**Mouse ileum three days after 9.25 Gy irradiation versus unirradiated, mutant genotype: oxidized phosphatidylethanolamines**

Mice of a mutant genotype received 9.25 Gy of whole-body gamma irradiation, and their ileum was collected three days later for comparison with ileum from unirradiated mutant mice; all animals were perfused with saline first. The oxygenated phosphatidylethanolamines measured are products of lipoxygenase activity linked to ferroptotic cell death.

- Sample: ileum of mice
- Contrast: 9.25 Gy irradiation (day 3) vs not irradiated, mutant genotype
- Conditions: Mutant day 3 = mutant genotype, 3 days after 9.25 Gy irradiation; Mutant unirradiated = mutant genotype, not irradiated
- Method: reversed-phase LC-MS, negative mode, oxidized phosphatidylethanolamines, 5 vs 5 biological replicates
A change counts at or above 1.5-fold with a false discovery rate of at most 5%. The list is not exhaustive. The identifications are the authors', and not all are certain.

Of 77 compounds compared, 3 were higher and 5 lower in “Mutant day 3” than in “Mutant unirradiated”.

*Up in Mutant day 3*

| name | fold change |
| --- | --- |
| PE 42:2;O | 7.3-fold |
| PE 44:5;O3 | 3.5-fold |
| PE 40:5;O | 1.8-fold |

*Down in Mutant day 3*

| metabolite | fold change |
| --- | --- |
| PE 34:3;O2 | 3.6-fold |
| PE 46:6;O3 | 3.1-fold |
| PE 36:2;O | 2.2-fold |
| PE 44:4;O | 2.2-fold |
| PE 42:3;O | 1.8-fold |

PE 42:2;O rises more than seven-fold and PE 44:5;O3 about three-and-a-half-fold.